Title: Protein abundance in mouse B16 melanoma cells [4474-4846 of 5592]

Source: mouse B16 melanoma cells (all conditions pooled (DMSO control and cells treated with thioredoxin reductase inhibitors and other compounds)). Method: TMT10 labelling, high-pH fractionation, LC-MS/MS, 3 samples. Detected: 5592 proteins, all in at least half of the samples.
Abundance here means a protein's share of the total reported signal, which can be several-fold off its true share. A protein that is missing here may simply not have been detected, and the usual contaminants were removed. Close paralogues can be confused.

• Specc1l Cytospin-A [26 ppm]
• Prorsd1 Prolyl-tRNA synthetase associated domain-containing protein 1 [26 ppm]
• Plxnd1 Plexin-D1 [26 ppm]
• Naa11 N-alpha-acetyltransferase 11 [26 ppm]
• Pip4k2a Phosphatidylinositol 5-phosphate 4-kinase type-2 alpha [26 ppm]
• Iqcb1 IQ calmodulin-binding motif-containing protein 1 [26 ppm]
• Plekhm2 Pleckstrin homology domain-containing family M member 2 [26 ppm]
• Osbpl2 Oxysterol-binding protein-related protein 2 [26 ppm]
• Ctsh Pro-cathepsin H [26 ppm]
• Plk1 Serine/threonine-protein kinase PLK1 [26 ppm]
• Rhob Rho-related GTP-binding protein RhoB [26 ppm]
• Thada tRNA (32-2'-O)-methyltransferase regulator THADA [26 ppm]
• Slc2a1 Solute carrier family 2, facilitated glucose transporter member 1 [26 ppm]
• Aph1c Putative gamma-secretase subunit APH-1C [26 ppm]
• Polr3d DNA-directed RNA polymerase III subunit RPC4 [26 ppm]
• Traf2 TNF receptor-associated factor 2 [26 ppm]
• Znf346 Zinc finger protein 346 [25 ppm]
• Steap1 STEAP1 protein [25 ppm]
• Trim23 E3 ubiquitin-protein ligase TRIM23 [25 ppm]
• Ccdc9 Coiled-coil domain containing 9 [25 ppm]
• Pdrg1 p53 and DNA damage-regulated protein 1 [25 ppm]
• Usf1 Upstream stimulatory factor 1 [25 ppm]
• C1galt1 Glycoprotein-N-acetylgalactosamine 3-beta-galactosyltransferase 1 [25 ppm]
• Ppp2r2d Serine/threonine-protein phosphatase 2A 55 kDa regulatory subunit B delta isoform [25 ppm]
• Gpr89 Golgi pH regulator [25 ppm]
• Nfia Nuclear factor 1 A-type [25 ppm]
• Zdhhc5 Palmitoyltransferase ZDHHC5 [25 ppm]
• Ccnb1 G2/mitotic-specific cyclin-B1 [25 ppm]
• Rexo4 RNA exonuclease 4 [25 ppm]
• Phykpl 5-phosphohydroxy-L-lysine phospho-lyase [25 ppm]
• Gcsh Glycine cleavage system H protein, mitochondrial [25 ppm]
• Maged2 Melanoma-associated antigen D1 [25 ppm]
• Adck1 AarF domain-containing protein kinase 1 [25 ppm]
• Gtf2h3 General transcription factor IIH subunit 3 [25 ppm]
• Osgepl1 tRNA N6-adenosine threonylcarbamoyltransferase, mitochondrial [25 ppm]
• Pomgnt1 Protein O-linked-mannose beta-1,2-N-acetylglucosaminyltransferase 1 [25 ppm]
• Epm2aip1 EPM2A-interacting protein 1 [25 ppm]
• Rogdi Protein rogdi homolog [25 ppm]
• Focad Focadhesin [25 ppm]
• Smad5 Mothers against decapentaplegic homolog 5 [25 ppm]
• Irgm1 Immunity-related GTPase family M protein 1 [25 ppm]
• Paxbp1 PAX3- and PAX7-binding protein 1 [25 ppm]
• Ercc5 DNA excision repair protein ERCC-5 [25 ppm]
• Stx17 Syntaxin-17 [25 ppm]
• Dicer1 Endoribonuclease Dicer [25 ppm]
• Kctd10 BTB/POZ domain-containing adapter for CUL3-mediated RhoA degradation protein 3 [25 ppm]
• Phrf1 PHD and RING finger domain-containing protein 1 [25 ppm]
• Jtb Protein JTB [25 ppm]
• Sap30l Histone deacetylase complex subunit SAP30L [25 ppm]
• Syde1 Rho GTPase-activating protein SYDE1 [25 ppm]
• Adamts4 A disintegrin and metalloproteinase with thrombospondin motifs 4 [25 ppm]
• Cyp4f16 Cytochrome P450 CYP4F16 [25 ppm]
• Mrps24 Small ribosomal subunit protein uS3m [25 ppm]
• Micu2 Calcium uptake protein 2, mitochondrial [25 ppm]
• Gpn1 GPN-loop GTPase 1 [25 ppm]
• Kdm3a Lysine-specific demethylase 3A [25 ppm]
• Katna1 Katanin p60 ATPase-containing subunit A1 [25 ppm]
• Kif14 Kinesin-like protein KIF14 [25 ppm]
• Myd88 Myeloid differentiation primary response protein MyD88 [25 ppm]
• Pi4kb Phosphatidylinositol 4-kinase beta [25 ppm]
• Syngr1 Synaptogyrin-1 [25 ppm]
• Mbd2 Methyl-CpG-binding domain protein 2 [24 ppm]
• Slc66a3 Solute carrier family 66 member 3 [24 ppm]
• Six4 Homeobox protein SIX4 [24 ppm]
• Ss18 Protein SSXT [24 ppm]
• Srcap Snf2-related CREBBP activator protein [24 ppm]
• Dhtkd1 2-oxoadipate dehydrogenase complex component E1 [24 ppm]
• Mtx3 Metaxin [24 ppm]
• Cript Cysteine-rich PDZ-binding protein [24 ppm]
• Yipf5 Protein YIPF5 [24 ppm]
• Man1a2 Mannosyl-oligosaccharide 1,2-alpha-mannosidase IB [24 ppm]
• Zbtb11 Zinc finger and BTB domain-containing protein 11 [24 ppm]
• Gas2l3 GAS2-like protein 3 [24 ppm]
• Ptdss2 Phosphatidylserine synthase 2 [24 ppm]
• Fam120c Constitutive coactivator of PPAR-gamma-like protein 2 [24 ppm]
• Rsrc1 Serine/Arginine-related protein 53 [24 ppm]
• Tmem70 Transmembrane protein 70, mitochondrial [24 ppm]
• Dmac2l ATP synthase subunit s, mitochondrial [24 ppm]
• Rras Ras-related protein R-Ras [24 ppm]
• Ube2c Ubiquitin-conjugating enzyme E2 C [24 ppm]
• Neo1 Neogenin [24 ppm]
• Ranbp10 Ran-binding protein 10 [24 ppm]
• Knop1 Lysine-rich nucleolar protein 1 [24 ppm]
• Mycbp2 E3 ubiquitin-protein ligase MYCBP2 [24 ppm]
• Wdr47 WD repeat-containing protein 47 [24 ppm]
• Q91WD4 UPF0415 protein C7orf25 homolog [24 ppm]
• Fcgrt IgG receptor FcRn large subunit p51 [24 ppm]
• Zc3h6 Zinc finger CCCH domain-containing protein 6 [24 ppm]
• Zbtb7a Zinc finger and BTB domain-containing protein 7A [24 ppm]
• Khdc4 KH homology domain-containing protein 4 [24 ppm]
• Limd2 LIM domain-containing protein 2 [24 ppm]
• Prmt7 Protein arginine N-methyltransferase 7 [24 ppm]
• Med24 Mediator of RNA polymerase II transcription subunit 24 [24 ppm]
• Lrrc8d Volume-regulated anion channel subunit LRRC8D [24 ppm]
• Atf3 Cyclic AMP-dependent transcription factor ATF-3 [24 ppm]
• Setd6 N-lysine methyltransferase SETD6 [24 ppm]
• Tmbim6 Bax inhibitor 1 [24 ppm]
• Pigx GPI alpha-1,4-mannosyltransferase I, stabilizing subunit [24 ppm]
• Sh2b1 SH2B adapter protein 1 [24 ppm]
• Tram1 Translocating chain-associated membrane protein 1 [24 ppm]
• Emc10 ER membrane protein complex subunit 10 [24 ppm]
• A430005L14Rik UPF0688 protein C1orf174 homolog [24 ppm]
• Frmd4a FERM domain-containing protein 4A [24 ppm]
• Gdap2 Ganglioside-induced differentiation-associated protein 2 [24 ppm]
• Mboat2 Membrane-bound glycerophospholipid O-acyltransferase 2 [24 ppm]
• Bola1 BolA-like protein 1 [24 ppm]
• Ift81 Intraflagellar transport protein 81 homolog [24 ppm]
• Bet1l BET1-like protein [24 ppm]
• Uqcr10 Cytochrome b-c1 complex subunit 9 [24 ppm]
• Wwtr1 WW domain-containing transcription regulator protein 1 [24 ppm]
• Tnfaip8 Tumor necrosis factor alpha-induced protein 8 [24 ppm]
• Chrac1 Chromatin accessibility complex protein 1 [24 ppm]
• Lyrm4 LYR motif-containing protein 4 [24 ppm]
• Mtm1 Myotubularin [24 ppm]
• Ube2b Ubiquitin-conjugating enzyme E2 B [24 ppm]
• Notch2 Neurogenic locus notch homolog protein 2 [24 ppm]
• Neurl4 Neuralized-like protein 4 [24 ppm]
• Tsc1 Hamartin [24 ppm]
• Zmym2 Zinc finger MYM-type protein 2 [24 ppm]
• Fem1b Protein fem-1 homolog B [23 ppm]
• Nol9 Polynucleotide 5'-hydroxyl-kinase NOL9 [23 ppm]
• Mcc Mutated in colorectal cancers [23 ppm]
• Q922M7 Ashwin [23 ppm]
• Naa16 N-alpha-acetyltransferase 16, NatA auxiliary subunit [23 ppm]
• Bcs1l Mitochondrial chaperone BCS1 [23 ppm]
• Adgre5 Adhesion G protein-coupled receptor E5 [23 ppm]
• Isca1 Iron-sulfur cluster assembly 1 homolog, mitochondrial [23 ppm]
• Cfap300 Cilia- and flagella-associated protein 300 [23 ppm]
• Mrps12 Small ribosomal subunit protein uS12m [23 ppm]
• Dmxl1 DmX-like protein 1 [23 ppm]
• Pla2g2e Group IIE secretory phospholipase A2 [23 ppm]
• Nme3 Nucleoside diphosphate kinase 3 [23 ppm]
• Cdipt CDP-diacylglycerol--inositol 3-phosphatidyltransferase [23 ppm]
• Tefm Transcription elongation factor, mitochondrial [23 ppm]
• Rell1 RELT-like protein 1 [23 ppm]
• Fat1 FAT atypical cadherin 1 [23 ppm]
• Pla2g15 Lysosomal phospholipase A and acyltransferase [23 ppm]
• Rbm34 RNA-binding protein 34 [23 ppm]
• Dock5 Dedicator of cytokinesis protein 5 [23 ppm]
• Usf2 Upstream stimulatory factor 2 [23 ppm]
• Kdelr1/Kdelr2/Kdelr3 ER lumen protein-retaining receptor 1 [23 ppm]
• Mrps14 Small ribosomal subunit protein uS14m [23 ppm]
• Selenot Thioredoxin reductase-like selenoprotein T [23 ppm]
• Prr11 Proline-rich protein 11 [23 ppm]
• Slit3 Slit homolog 3 protein [23 ppm]
• Fbxo6 F-box only protein 6 [23 ppm]
• Pop4 Ribonuclease P protein subunit p29 [23 ppm]
• Cln6 Ceroid-lipofuscinosis, neuronal 6 [23 ppm]
• Slc12a2 Solute carrier family 12 member 2 [23 ppm]
• Otud6a OTU domain-containing protein 6A [23 ppm]
• Nfkb2 Nuclear factor NF-kappa-B p100 subunit [23 ppm]
• Smg5 Nonsense-mediated mRNA decay factor SMG5 [23 ppm]
• Mrs2 Magnesium transporter MRS2 homolog, mitochondrial [23 ppm]
• Daxx Death domain-associated protein 6 [23 ppm]
• N4bp1 NEDD4-binding protein 1 [23 ppm]
• Brd1 Bromodomain-containing protein 1 [23 ppm]
• Rapgef1 CRK SH3-binding GNRP [23 ppm]
• Bckdhb 2-oxoisovalerate dehydrogenase subunit beta, mitochondrial [23 ppm]
• Q8BGC1 UPF0489 protein C5orf22 homolog [22 ppm]
• Amn1 Protein AMN1 homolog [22 ppm]
• Sigmar1 Sigma non-opioid intracellular receptor 1 [22 ppm]
• Mrpl48 Large ribosomal subunit protein mL48 [22 ppm]
• Cadm4 Cell adhesion molecule 4 [22 ppm]
• Tet2 Methylcytosine dioxygenase TET2 [22 ppm]
• Sap30 Histone deacetylase complex subunit SAP30 [22 ppm]
• Rxra/Rxrg Retinoic acid receptor RXR-alpha [22 ppm]
• Tspan4 Tetraspanin-4 [22 ppm]
• Q8K039 Uncharacterized protein KIAA1143 homolog [22 ppm]
• DSCC1 Sister chromatid cohesion protein DCC1 [22 ppm]
• Ercc4 DNA repair endonuclease XPF [22 ppm]
• R3hdm1 R3H domain containing 1 [22 ppm]
• Slc11a2 Natural resistance-associated macrophage protein 2 [22 ppm]
• Slc17a5 Sialin [22 ppm]
• Dusp12 Dual specificity protein phosphatase 12 [22 ppm]
• Cst3 Cystatin-C [22 ppm]
• Aurka Aurora kinase A [22 ppm]
• Ttyh2 Protein tweety homolog 2 [22 ppm]
• Fbxo4 F-box only protein 4 [22 ppm]
• Hacl1 2-hydroxyacyl-CoA lyase 1 [22 ppm]
• Slc5a3 Sodium/myo-inositol cotransporter [22 ppm]
• Pex19 Peroxisomal biogenesis factor 19 [22 ppm]
• Mfsd10 Major facilitator superfamily domain-containing protein 10 [22 ppm]
• Tex30 Testis-expressed protein 30 [22 ppm]
• Dab2ip Disabled homolog 2-interacting protein [22 ppm]
• Nusap1 Nucleolar and spindle-associated protein 1 [22 ppm]
• Bcas3 BCAS3 microtubule associated cell migration factor [22 ppm]
• Itm2b Integral membrane protein 2B [22 ppm]
• Aplf Aprataxin and PNK-like factor [22 ppm]
• Qtrt1 Queuine tRNA-ribosyltransferase catalytic subunit 1 [22 ppm]
• Aven Cell death regulator Aven [22 ppm]
• Slc38a2 Sodium-coupled neutral amino acid symporter 2 [22 ppm]
• Sp3 Transcription factor Sp3 [22 ppm]
• Wnk4 Serine/threonine-protein kinase WNK4 [22 ppm]
• Mboat7 Membrane-bound acylglycerophosphatidylinositol O-acyltransferase MBOAT7 [22 ppm]
• F3 Tissue factor [22 ppm]
• Dph7 Diphthine methyltransferase [22 ppm]
• Nme7 Nucleoside diphosphate kinase homolog 7 [22 ppm]
• Uxs1 UDP-glucuronic acid decarboxylase 1 [22 ppm]
• Ppil2 RING-type E3 ubiquitin-protein ligase PPIL2 [22 ppm]
• Ttc9c Tetratricopeptide repeat protein 9C [22 ppm]
• Gpr143 G-protein coupled receptor 143 [22 ppm]
• Dennd2b DENN domain-containing protein 2B [22 ppm]
• Armc6 Armadillo repeat-containing protein 6 [22 ppm]
• Ralgapb Ral GTPase-activating protein subunit beta [22 ppm]
• Gstt3 Glutathione S-transferase theta-3 [22 ppm]
• Rab3ip Rab-3A-interacting protein [22 ppm]
• Ndst1 Bifunctional heparan sulfate N-deacetylase/N-sulfotransferase 1 [22 ppm]
• Arl6ip6 ADP-ribosylation factor-like protein 6-interacting protein 6 [22 ppm]
• Rgs10 Regulator of G-protein signaling 10 [21 ppm]
• Itch E3 ubiquitin-protein ligase Itchy [21 ppm]
• Orc2 Origin recognition complex subunit 2 [21 ppm]
• 1600014C10Rik Protein C19orf12 homolog [21 ppm]
• Atg9a Autophagy-related protein 9A [21 ppm]
• Pop5 Ribonuclease P/MRP protein subunit POP5 [21 ppm]
• Vmp1 Vacuole membrane protein 1 [21 ppm]
• Slc30a7 Zinc transporter 7 [21 ppm]
• Cmtm3 CKLF-like MARVEL transmembrane domain-containing protein 3 [21 ppm]
• Sphk2 Sphingosine kinase 2 [21 ppm]
• Cggbp1 CGG triplet repeat-binding protein 1 [21 ppm]
• Ube2j2 Ubiquitin-conjugating enzyme E2 J2 [21 ppm]
• Yju2 Splicing factor YJU2 [21 ppm]
• Mpv17l2 Mpv17-like protein 2 [21 ppm]
• Rusc2 AP-4 complex accessory subunit RUSC2 [21 ppm]
• Suco SUN domain-containing ossification factor [21 ppm]
• Cct6b T-complex protein 1 subunit zeta-2 [21 ppm]
• Ftsj1 tRNA (cytidine(32)/guanosine(34)-2'-O)-methyltransferase [21 ppm]
• Polr3a DNA-directed RNA polymerase [21 ppm]
• Chm Rab proteins geranylgeranyltransferase component A 1 [21 ppm]
• Ets1 Protein C-ets-1 [21 ppm]
• Vps37c Vacuolar protein sorting-associated protein 37C [21 ppm]
• Acot8 Acyl-coenzyme A thioesterase 8 [21 ppm]
• Ifi35 Interferon-induced 35 kDa protein homolog [21 ppm]
• Snta1 Alpha-1-syntrophin [21 ppm]
• Zfyve19 Abscission/NoCut checkpoint regulator [21 ppm]
• Scfd2 Sec1 family domain-containing protein 2 [21 ppm]
• Igf2 Insulin-like growth factor 2 [21 ppm]
• Zfand5 AN1-type zinc finger protein 5 [21 ppm]
• Zeb2 Zinc finger E-box-binding homeobox 2 [21 ppm]
• Qrsl1 Glutamyl-tRNA(Gln) amidotransferase subunit A, mitochondrial [21 ppm]
• Ccnyl1 Cyclin-Y-like protein 1 [21 ppm]
• Polr3c DNA-directed RNA polymerase III subunit RPC3 [21 ppm]
• Atp2b3 Calcium-transporting ATPase [21 ppm]
• Mtmr12 Myotubularin-related protein 12 [21 ppm]
• Trmt61a tRNA (adenine(58)-N(1))-methyltransferase catalytic subunit TRMT61A [21 ppm]
• Slc39a6 Zinc transporter ZIP6 [21 ppm]
• Znf787 Zinc finger protein 787 [21 ppm]
• Scrn2 Secernin-2 [21 ppm]
• Sp1 Transcription factor Sp1 [20 ppm]
• Aagab Alpha- and gamma-adaptin-binding protein p34 [20 ppm]
• Trabd TraB domain-containing protein [20 ppm]
• Lgals3bp Galectin-3-binding protein [20 ppm]
• Golt1b Vesicle transport protein GOT1B [20 ppm]
• Ndc80 Kinetochore protein NDC80 homolog [20 ppm]
• Arhgef10l Rho guanine nucleotide exchange factor 10-like protein [20 ppm]
• Gga3 ADP-ribosylation factor-binding protein GGA3 [20 ppm]
• Fam168a Protein FAM168A [20 ppm]
• Tstd3 Thiosulfate sulfurtransferase/rhodanese-like domain-containing protein 3 [20 ppm]
• Nol12 Nucleolar protein 12 [20 ppm]
• Toe1 Target of EGR1 protein 1 [20 ppm]
• Phlda1 Pleckstrin homology-like domain family A member 1 [20 ppm]
• Myo16 Unconventional myosin-XVI [20 ppm]
• Tubgcp4 Gamma-tubulin complex component 4 [20 ppm]
• Senp8 Sentrin-specific protease 8 [20 ppm]
• Mtfr1l Mitochondrial fission regulator 1-like [20 ppm]
• Iqgap2 Ras GTPase-activating-like protein IQGAP2 [20 ppm]
• Fahd2a Oxaloacetate tautomerase Fahd2a, mitochondrial [20 ppm]
• Gstt1 Glutathione S-transferase theta-1 [20 ppm]
• Sgf29 SAGA-associated factor 29 [20 ppm]
• Mrps18c Small ribosomal subunit protein bS18m [20 ppm]
• Numbl Numb-like protein [20 ppm]
• Ppcdc Phosphopantothenoylcysteine decarboxylase [20 ppm]
• Dnttip1 Deoxynucleotidyltransferase terminal-interacting protein 1 [20 ppm]
• Jam3 Junctional adhesion molecule C [20 ppm]
• Tspan31 Tetraspanin-31 [20 ppm]
• Fbxl15 F-box/LRR-repeat protein 15 [20 ppm]
• Septin3 Neuronal-specific septin-3 [20 ppm]
• Chchd1 Small ribosomal subunit protein mS37 [20 ppm]
• Fcf1 rRNA-processing protein FCF1 homolog [20 ppm]
• Med31 Mediator of RNA polymerase II transcription subunit 31 [20 ppm]
• Tbl2 Transducin beta-like protein 2 [20 ppm]
• Ankzf1 tRNA endonuclease ANKZF1 [20 ppm]
• Sfxn5 Sideroflexin-5 [20 ppm]
• Cers6 Ceramide synthase 6 [20 ppm]
• Samd8 Sphingomyelin synthase-related protein 1 [20 ppm]
• Dnajc17 DnaJ homolog subfamily C member 17 [20 ppm]
• Timeless Protein timeless homolog [20 ppm]
• Rab22a Ras-related protein Rab-22A [20 ppm]
• Mief1 Mitochondrial dynamics protein MID51 [20 ppm]
• Bst2 Bone marrow stromal antigen 2 [20 ppm]
• Cfap298 Cilia- and flagella-associated protein 298 [20 ppm]
• Rap2a Ras-related protein Rap-2a [20 ppm]
• Mocs1 Molybdenum cofactor biosynthesis protein 1 [20 ppm]
• Acbd5 Acyl-CoA-binding domain-containing protein 5 [20 ppm]
• Dhx57 Putative ATP-dependent RNA helicase DHX57 [20 ppm]
• Mcfd2 Multiple coagulation factor deficiency protein 2 homolog [20 ppm]
• Mrpl55 Large ribosomal subunit protein mL55 [20 ppm]
• Mtco1 Cytochrome c oxidase subunit 1 [20 ppm]
• Adgrg1 Adhesion G-protein coupled receptor G1 [20 ppm]
• Cpt1c Palmitoyl thioesterase CPT1C [20 ppm]
• Snx14 Sorting nexin-14 [20 ppm]
• Gab1 GRB2-associated-binding protein 1 [20 ppm]
• Polr2i DNA-directed RNA polymerase II subunit RPB9 [20 ppm]
• Cd81 CD81 antigen [20 ppm]
• Prps1l1 ribose-phosphate diphosphokinase [19 ppm]
• Ttc12 Tetratricopeptide repeat protein 12 [19 ppm]
• Sema3b Semaphorin-3B [19 ppm]
• Adissp Adipose-secreted signaling protein [19 ppm]
• Chek2 Serine/threonine-protein kinase Chk2 [19 ppm]
• Lmf2 Lipase maturation factor 2 [19 ppm]
• Chchd5 Coiled-coil-helix-coiled-coil-helix domain-containing protein 5 [19 ppm]
• Dpm3 Dolichol-phosphate mannosyltransferase subunit 3 [19 ppm]
• Mphosph8 M-phase phosphoprotein 8 [19 ppm]
• Dlgap5 Disks large-associated protein 5 [19 ppm]
• Plekhf2 Pleckstrin homology domain-containing family F member 2 [19 ppm]
• Nsmaf Protein FAN [19 ppm]
• Ints15 Integrator complex subunit 15 [19 ppm]
• Ntpcr Cancer-related nucleoside-triphosphatase homolog [19 ppm]
• Creg1 Protein CREG1 [19 ppm]
• Ube2a Ubiquitin-conjugating enzyme E2 A [19 ppm]
• Hdac8 Histone deacetylase 8 [19 ppm]
• Rnf7 RING-box protein 2 [19 ppm]
• Casp7 Caspase-7 [19 ppm]
• Tmem120a Transmembrane protein 120A [19 ppm]
• Appbp2 Amyloid protein-binding protein 2 [19 ppm]
• Tm9sf1 Transmembrane 9 superfamily member 1 [19 ppm]
• Sin3b Paired amphipathic helix protein Sin3b [19 ppm]
• Gle1 mRNA export factor GLE1 [19 ppm]
• Gpr107 Protein GPR107 [19 ppm]
• Adam17 Disintegrin and metalloproteinase domain-containing protein 17 [19 ppm]
• Slitrk4 SLIT and NTRK-like protein 4 [19 ppm]
• Fam117b Protein FAM117B [19 ppm]
• Mindy2 Ubiquitin carboxyl-terminal hydrolase MINDY-2 [19 ppm]
• Glmp Glycosylated lysosomal membrane protein [19 ppm]
• Bud13 BUD13 homolog [19 ppm]
• Mthfd2l Bifunctional methylenetetrahydrofolate dehydrogenase/cyclohydrolase 2, mitochondrial [19 ppm]
• Sh3pxd2a SH3 and PX domain-containing protein 2A [19 ppm]
• Smcr8 Guanine nucleotide exchange protein SMCR8 [19 ppm]
• Bcl7c B-cell CLL/lymphoma 7 protein family member C [19 ppm]
• Bad Bcl2-associated agonist of cell death [19 ppm]
• Rbks Ribokinase [19 ppm]
• Nmi N-myc-interactor [19 ppm]
• Mrm1 rRNA methyltransferase 1, mitochondrial [18 ppm]
• Fbxl8 F-box/LRR-repeat protein 8 [18 ppm]
• Cox19 Cytochrome c oxidase assembly protein COX19 [18 ppm]
• Pmf1 Polyamine-modulated factor 1 [18 ppm]
• Acyp2 Acylphosphatase-2 [18 ppm]
• Hdac5 Histone deacetylase 5 [18 ppm]
• Mthfsl 5-formyltetrahydrofolate cyclo-ligase [18 ppm]
• Znf143 Zinc finger protein 143 [18 ppm]
• Ap5z1 AP-5 complex subunit zeta-1 [18 ppm]
• Sars2 Serine--tRNA ligase, mitochondrial [18 ppm]
• Erc2 ERC protein 2 [18 ppm]
• Bin3 Bridging integrator 3 [18 ppm]
• Wdr20 WD repeat-containing protein 20 [18 ppm]
• Tmem181a Transmembrane protein 181A [18 ppm]
• Naa40 N-alpha-acetyltransferase 40 [18 ppm]
• Fzd7/Fzd2 Frizzled-7 [18 ppm]
• Jmjd1c Probable JmjC domain-containing histone demethylation protein 2C [18 ppm]
• Cdk16 Cyclin-dependent kinase 16 [18 ppm]
• Tmcc2 Transmembrane and coiled-coil domains protein 2 [18 ppm]
• Pisd Phosphatidylserine decarboxylase proenzyme, mitochondrial [18 ppm]
• Elovl5 Very long chain fatty acid elongase 5 [18 ppm]
• Antkmt Adenine nucleotide translocase lysine N-methyltransferase [18 ppm]
• Alg11 GDP-Man:Man(3)GlcNAc(2)-PP-Dol alpha-1,2-mannosyltransferase [18 ppm]
• Arhgap31 Rho GTPase-activating protein 31 [18 ppm]
• Ints10 Integrator complex subunit 10 [18 ppm]
• Tfe3 Transcription factor E3 [18 ppm]
• Hebp1 Heme-binding protein 1 [18 ppm]
• Pacs2 Phosphofurin acidic cluster sorting protein 2 [18 ppm]
• Nptn Neuroplastin [18 ppm]
• Arid4a AT-rich interactive domain-containing protein 4A [18 ppm]
• Lin37 Protein lin-37 homolog [18 ppm]
• Mgrn1 E3 ubiquitin-protein ligase MGRN1 [18 ppm]